**Uncharacterized protein (ARMC6) in Gallus gallus [E1C7G0]**

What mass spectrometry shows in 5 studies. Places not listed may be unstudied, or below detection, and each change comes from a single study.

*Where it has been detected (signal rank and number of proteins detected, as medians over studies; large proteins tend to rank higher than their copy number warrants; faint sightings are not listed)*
- chondrogenic micromass culture	no. 1300 of 5900 (1 study)
- brain	no. 1700 of 6300 (1 study)
- DT40 cells	no. 1900 of 5100 (2 studies, 1400 to 2400)
- midbrain	no. 2100 of 5800 (1 study)

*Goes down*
- day 6 vs day 1 of chondrogenic culture — chondrogenic micromass cultures from chicken embryonic limb bud chondroprogenitor cells — 2-fold (n=3)